Lung lipids in female BALB/c mice twelve weeks after aerosol Mycobacterium tuberculosis infection versus uninfected controls

Female BALB/c mice were infected by aerosol with a low dose of Mycobacterium tuberculosis H37Rv, and their lungs were taken twelve weeks later, in the chronic phase of infection, for comparison with lungs of uninfected mice. Chronic tuberculosis in mice is marked by persistent bacterial load and expanding lesions packed with macrophages and lymphocytes. Lung lipids were extracted with methanol and methyl tert-butyl ether and profiled by reversed-phase LC-MS in negative ion mode against a mouse lung lipid atlas.

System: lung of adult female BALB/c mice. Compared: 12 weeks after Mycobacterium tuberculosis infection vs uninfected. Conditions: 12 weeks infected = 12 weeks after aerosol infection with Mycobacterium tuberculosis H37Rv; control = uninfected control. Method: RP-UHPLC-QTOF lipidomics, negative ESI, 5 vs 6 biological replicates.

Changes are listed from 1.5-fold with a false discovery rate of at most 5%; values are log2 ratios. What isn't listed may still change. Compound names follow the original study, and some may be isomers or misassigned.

Of 400 compounds tested, 64 were higher and 37 lower in “12 weeks infected” than in “control”.

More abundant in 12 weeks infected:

| metabolite | log2 ratio | consistent replicates |
| --- | --- | --- |
| PG 20:4_22:6 | +2.1 | 5/5 |
| BMP 20:4_22:6 | +2.1 | 5/5 |
| PC O-36:3 | +1.8 | 5/5 |
| PI 18:1_20:4 | +1.8 | 5/5 |
| PI 20:4_18:1 | +1.7 | 5/5 |
| PI 22:5_16:0 | +1.7 | 5/5 |
| PI 16:0_22:5 | +1.7 | 5/5 |
| HexCer 18:1;O2/16:0 | +1.7 | 5/5 |
| PI 16:0_20:4 | +1.7 | 5/5 |
| LPI 18:0 | +1.6 | 5/5 |
| HexCer 18:1;O2/24:1 | +1.5 | 5/5 |
| PI 36:3 | +1.4 | 5/5 |
| PI 16:0_22:6 | +1.4 | 5/5 |
| PC 38:6 | +1.3 | 5/5 |
| Cer 18:0;O2/16:0 | +1.3 | 5/5 |
| PC O-38:4 | +1.3 | 5/5 |
| PC 36:5 | +1.2 | 5/5 |
| PC O-30:0 | +1.2 | 5/5 |
| PG 22:6_22:6 | +1.1 | 5/5 |
| BMP 22:6_22:6 | +1.1 | 5/5 |
| FA 12:2;O | +1.1 | 5/5 |
| PI 18:0_22:6 | +1.1 | 5/5 |
| PG 20:4_20:4 | +1.0 | 5/5 |
| PG 22:6_18:2 | +1.0 | 5/5 |
| BMP 18:2_22:6 | +1.0 | 5/5 |
| PG 18:2_22:6 | +1.0 | 5/5 |
| PC O-36:4 | +1.0 | 5/5 |
| BMP 18:1_22:6 | +1.0 | 5/5 |
| PG 18:1_22:6 | +1.0 | 5/5 |
| Cer 18:0;O2/24:1 | +1.0 | 5/5 |
| PI 18:0_20:4 | +1.0 | 4/5 |
| PE 18:0_22:4 | +0.9 | 5/5 |
| LPE 22:4 | +0.9 | 5/5 |
| PI 18:0_18:2 | +0.9 | 5/5 |
| FA 14:0 | +0.9 | 5/5 |
| FA 22:4 | +0.9 | 5/5 |
| PC 34:4 | +0.9 | 5/5 |
| PC 16:0_22:4 | +0.8 | 5/5 |
| PI 18:0_22:5 | +0.8 | 5/5 |
| PC 28:0 | +0.8 | 5/5 |
| PC 30:1 | +0.8 | 5/5 |
| PC 36:6 | +0.8 | 5/5 |
| PC O-34:2 | +0.8 | 5/5 |
| PC 38:7 | +0.8 | 5/5 |
| PC 16:0_20:4 | +0.8 | 5/5 |
| BMP 16:0_20:4 | +0.7 | 5/5 |
| PG 16:0_20:4 | +0.7 | 5/5 |
| PC O-18:1_16:0 | +0.7 | 5/5 |
| HexCer 18:1;O2/22:0 | +0.7 | 5/5 |
| PG 16:0_16:1 | +0.7 | 5/5 |
| PE 18:2_18:2 | +0.7 | 5/5 |
| PE 16:0_20:4 | +0.7 | 5/5 |
| PC 32:3 | +0.7 | 5/5 |
| PC 33:4 | +0.7 | 5/5 |
| PC 40:4 | +0.7 | 5/5 |
| PC 42:10 | +0.7 | 5/5 |
| PI 32:0 | +0.7 | 5/5 |
| FA 15:0 | +0.7 | 5/5 |
| PI 34:1 | +0.6 | 5/5 |
| PI 16:0_18:2 | +0.6 | 5/5 |
| HexCer 18:0;O2/22:1 | +0.6 | 5/5 |
| LPC 14:0 | +0.6 | 5/5 |
| PC 18:1_20:4 or PC 20:4_18:1 or PC 16:0_22:5 | +0.6 | 5/5 |
| PE 16:0_16:1 | +0.6 | 5/5 |

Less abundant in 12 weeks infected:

| molecule | log2 ratio | consistent replicates |
| --- | --- | --- |
| DG 18:1_18:3 | -1.5 | 5/5 |
| DG 18:2_18:2 | -1.5 | 5/5 |
| PC 42:1 | -1.4 | 5/5 |
| DG 18:2_18:3 | -1.2 | 5/5 |
| SM 18:1;O2/19:0 | -1.2 | 5/5 |
| MG 22:6 | -1.1 | 5/5 |
| DG 18:0_20:3 | -1.1 | 5/5 |
| SM 18:2;O2/20:0 | -1.0 | 5/5 |
| DG 18:0_22:6 | -1.0 | 5/5 |
| PC 42:2 | -1.0 | 5/5 |
| DG 17:0_20:4 | -0.9 | 5/5 |
| Cer 18:2;O2/20:0 | -0.9 | 5/5 |
| DG 16:0_20:3 | -0.9 | 5/5 |
| DG 18:1_18:2 | -0.9 | 5/5 |
| PC 40:0 | -0.8 | 4/5 |
| SM 18:1;O2/21:0 | -0.8 | 5/5 |
| LPC 20:5 | -0.8 | 5/5 |
| DG 18:0_20:4 | -0.8 | 5/5 |
| LPS 18:0 | -0.8 | 5/5 |
| LPC 20:3 | -0.8 | 5/5 |
| DG 20:4_20:4 | -0.8 | 5/5 |
| SM 18:2;O2/23:0 | -0.7 | 5/5 |
| LPC 20:0 | -0.7 | 5/5 |
| PE O-16:1_20:1 or PE P-16:0_20:1 | -0.7 | 5/5 |
| PE O-18:1_18:1 or PE P-18:0_18:1 | -0.7 | 5/5 |
| Cer 18:1;O2/19:0 | -0.7 | 5/5 |
| DG 18:2_22:6 | -0.6 | 5/5 |
| Cer 18:2;O2/23:0 | -0.6 | 5/5 |
| Cer 18:2;O2/18:0 | -0.6 | 5/5 |
| SM 18:1;O2/23:0 | -0.6 | 5/5 |
| Cer 18:2;O2/22:0 | -0.6 | 5/5 |
| DG 16:0_22:6 | -0.6 | 5/5 |
| SM 19:1;O2/22:0 | -0.6 | 5/5 |
| SM 18:2;O2/18:0 | -0.6 | 5/5 |
| FA 20:5 | -0.6 | 5/5 |
| DG 18:1_22:6 | -0.6 | 5/5 |
| LPC 18:2 | -0.6 | 5/5 |

The largest increases are in species containing docosahexaenoate and arachidonate, annotated as either PG or BMP (about 2- to 4.4-fold). These two classes share the same mass and cannot be told apart here, but BMP is typical of late endosomes and lysosomes in macrophages. Arachidonoyl phosphatidylinositols and hexosylceramides also rise, while diacylglycerols and several sphingomyelins are lower; the altered cell make-up of lesion-laden lungs likely contributes to these shifts.